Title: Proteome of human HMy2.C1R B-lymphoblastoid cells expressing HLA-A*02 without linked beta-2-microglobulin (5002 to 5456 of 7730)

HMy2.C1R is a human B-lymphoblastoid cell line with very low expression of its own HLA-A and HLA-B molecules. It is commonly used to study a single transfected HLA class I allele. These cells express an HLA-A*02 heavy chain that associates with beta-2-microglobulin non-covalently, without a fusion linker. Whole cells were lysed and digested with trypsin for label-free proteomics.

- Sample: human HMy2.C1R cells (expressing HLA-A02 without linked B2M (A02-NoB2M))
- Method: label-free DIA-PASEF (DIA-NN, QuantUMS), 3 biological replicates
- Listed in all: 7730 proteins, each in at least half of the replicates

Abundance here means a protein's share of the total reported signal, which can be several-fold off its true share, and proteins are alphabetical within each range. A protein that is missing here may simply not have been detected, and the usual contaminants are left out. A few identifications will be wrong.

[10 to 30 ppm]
- ABCB8
- ABCG1
- ACAD10
- ACAD11
- ACD
- ACTR5
- ADD2
- ADO
- AGA
- AHNAK
- AKAP10
- AKT3
- ALMS1
- ANAPC10
- AP4E1
- APTX
- ARHGAP19
- ARMC9
- ARMCX3
- ARPC1A
- ARSA
- ARV1
- ASAP1
- ASS1
- ATG9A
- ATRIP
- BAG3
- BAK1
- BCAS3
- BCAS4
- BCL7A
- BCL9
- BLM
- BMI1
- BNIP2
- BORCS6
- BPNT2
- BRCA1
- BRD9
- BRF1
- BSDC1
- BUB1B
- C15orf40
- C1D
- C1orf198
- C2CD2L
- C3orf38
- C4A
- C5orf24
- CALCOCO2
- CAMSAP1
- CANT1
- CARD11
- CASC3
- CCDC174
- CCDC186
- CCDC71L
- CCDC88A
- CCNC
- CCNY
- CDC45
- CDK13
- CENPH
- CENPQ
- CEP135
- CEP250
- CERS4
- CFAP410
- CHAF1A
- CHM
- CLASP2
- CLCC1
- CLEC16A
- CLK2
- CLN3
- CLP1
- CNTRL
- COMMD10
- COMMD5
- COMMD9
- COMTD1
- COQ3
- COQ7
- CPA4
- CPD
- CPLX1
- CPNE8
- CREBBP
- CRK
- CRTAP
- CRTC2
- CRTC3
- CTDSP1
- CTIF
- CTTN
- CUSTOS
- CYB5R2
- CYSTM1
- CYTIP
- D2HGDH
- DAGLB
- DAPK3
- DAPP1
- DGKH
- DHRS7B
- DHRSX
- DNA2
- DNAJB12
- DNAJC1
- DOP1B
- DPH6
- DPP7
- DPP8
- DSTYK
- DTNBP1
- DUSP22
- DUSP3
- DYM
- DYNLL2
- EIF1AD
- EML3
- EMSY
- ESS2
- ETS1
- EXOC6B
- FAM118B
- FAM169A
- FAM234A
- FAM234B
- FAM241A
- FARS2
- FASTKD3
- FBXL8
- FBXO21
- FBXO38
- FBXO45
- FCGRT
- FCHO1
- FCRLA
- FCSK
- FDX2
- FGD3
- FIG4
- FMNL3
- FOXJ3
- FOXO1
- FPGT
- FRMD8
- FYCO1
- GALNT6
- GEMIN8
- GFER
- GFOD1
- GGPS1
- GGT1
- GLT8D1
- GOLGA4
- GPN2
- GPR180
- GPRIN1
- GPS2
- GRAP
- GRK5
- GSKIP
- GSTM2
- GTF2A1
- GTF2H1
- GTPBP6
- HACD4
- HAUS3
- HDHD3
- HECTD3
- HELZ2
- HEMK2
- HIC1
- HIGD1A
- HMGXB4
- HMX3
- HOMER1
- HSPBAP1
- ICAM2
- IER3IP1
- IFRD2
- IFT52
- IFT56
- IKBKB
- IL21R
- ING5
- IP6K1
- IRAK4
- ISCA2
- ISCU
- ITPR1
- ITPR3
- KBTBD4
- KCTD10
- KDM6A
- KIAA1191
- KLHDC4
- KNTC1
- KRIT1
- KSR1
- LIN28B
- LIPT2
- LRP8
- LRRC8D
- LUZP1
- LYRM2
- MACO1
- MAF1
- MAPKAPK3
- MARF1
- MARK2
- MARK3
- MAX
- MCM10
- MCUB
- MEAF6
- MED7
- METTL14
- METTL5
- METTL9
- MFN1
- MFN2
- MFSD5
- MGLL
- MIEF1
- MIS12
- MKNK2
- MLLT1
- MLST8
- MLYCD
- MRFAP1
- MRNIP
- MRPL33
- MRTFB
- MSL3
- MTFR2
- MTG2
- MTHFR
- MTHFS
- MTRES1
- MTRF1
- NANP
- NAV1
- NBEAL1
- NCAPD3
- NCBP3
- NCS1
- NDC80
- NDUFAF1
- NDUFV3
- NEIL2
- NEXN
- NFRKB
- NFXL1
- NGLY1
- NISCH
- NME4
- NOL12
- NPC2
- NSMCE2
- NSUN6
- NTAN1
- NUDT15
- NUF2
- OCRL
- ORMDL1
- OXNAD1
- OXSM
- PACC1
- PAK4
- PAPOLG
- PARD3
- PARP10
- PARP4
- PARVB
- PAXIP1
- PDF
- PDK2
- PDP1
- PEX1
- PGM2L1
- PHAF1
- PHC2
- PHF12
- PHYH
- PIBF1
- PIGG
- PIK3C2A
- PIK3CA
- PIK3CG
- PLCB3
- PLEKHF1
- PLXNA1
- PMM1
- POGLUT3
- POLA2
- PPM1E
- PPP2CB
- PREPL
- PRXL2B
- PSD4
- PTP4A1
- PTPN22
- PUS10
- PXMP2
- PYROXD1
- QRSL1
- R3HCC1
- RAB37
- RAD18
- RAD54L2
- RBCK1
- RBM4B
- RBM5
- RBM6
- RFTN1
- RGP1
- RHOH
- RINL
- RIOK3
- RIOX1
- RIOX2
- RIPK1
- RIPK2
- RNASEL
- RNF135
- RNF31
- RNPC3
- RPUSD3
- RSBN1L
- RUFY3
- RWDD2B
- SAC3D1
- SAMD4B
- SCIMP
- SDHAF2
- SELENOK
- SERINC1
- SETD1A
- SFR1
- SGTB
- SIDT2
- SKA1
- SLC12A9
- SLC15A3
- SLC16A7
- SLC25A25
- SLC25A32
- SLC25A33
- SLC38A2
- SLC39A3
- SLC41A3
- SLC66A3
- SLC9A6
- SMPD2
- SMYD2
- SNX11
- SP1
- SPAG5
- SPDL1
- SPG11
- SPG21
- SPG7
- SRXN1
- SSBP3
- STEEP1
- STING1
- STK11
- STRIP1
- STX10
- STX17
- STX3
- SYNGR1
- SYNJ2
- TACC3
- TAF2
- TAF3
- TAF6L
- TAF8
- TAMM41
- TAOK1
- TAOK2
- TBC1D10B
- TBC1D2B
- TDRD3
- TDRKH
- TECPR1
- TENT2
- TFPT
- TGFBRAP1
- THAP12
- TLK2
- TLR3
- TM9SF1
- TMCO4
- TMED8
- TMEM11
- TMEM222
- TMEM230
- TMF1
- TNRC6B
- TPM1
- TRAF3IP1
- TRIM11
- TRMT61B
- TRPT1
- TSC22D2
- TTC17
- TTL
- TUBE1
- TUBGCP6
- TXNDC15
- TXNIP
- UACA
- UBAP1
- UBE2F
- UBR3
- UBTD2
- UGT8
- UHRF2
- UPRT
- URGCP
- USP25
- UTP23
- VARS2
- VAV3
- VPS26B
- VPS28
- WASHC2A
- WDR45B
- WDR48
- WDR62
- WDR91
- XPR1
- XXYLT1
- YIF1B
- YIPF4
- YOD1
- ZC3H6
- ZCCHC17
- ZFP36L2
- ZMYM4
- ZNF148
- ZNF280C
- ZNF592
- ZNF600
- ZNF609
- ZNF664
- ZNF687
- ZNF768
- ZNF830
- ZWILCH
- ZWINT